# radA – DNA repair protein RadA, Staphylococcus aureus

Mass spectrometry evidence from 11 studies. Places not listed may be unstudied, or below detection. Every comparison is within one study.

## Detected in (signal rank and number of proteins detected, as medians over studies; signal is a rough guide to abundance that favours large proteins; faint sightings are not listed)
  cultured cells  rank 780 of 1500 (8 studies, middle half 650 to 930)

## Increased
  Staphylococcus aureus strain BPH2819 cultured cells; pooled human serum (2 h) vs RPMI 1640 medium (2 h): 2.2-fold (n=6)
  Staphylococcus aureus JE2 (MRSA) cultures grown on agar; growth on bovine serum vs growth on BHI: 3.6-fold (n=5)
  Staphylococcus aureus JE2 (MRSA) cultures grown on agar; growth in milk vs growth on BHI: 3.7-fold (n=5)

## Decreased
  Staphylococcus aureus USA300 JE2 strains grown in Mueller-Hinton broth; monensin-resistant mutant 2 vs susceptible parent strain: 1.8-fold (n=2)
  Staphylococcus aureus USA300 JE2 strains grown in Mueller-Hinton broth; monensin-resistant mutant 3 vs susceptible parent strain: 1.6-fold (n=2)
  Staphylococcus aureus USA300 JE2 strains grown in Mueller-Hinton broth; monensin-resistant mutant 4 vs susceptible parent strain: 1.3-fold (n=2)
  cells of Staphylococcus aureus USA300 LAC grown in TSB; 16 h vs 3 h of growth: 1.7-fold (n=4)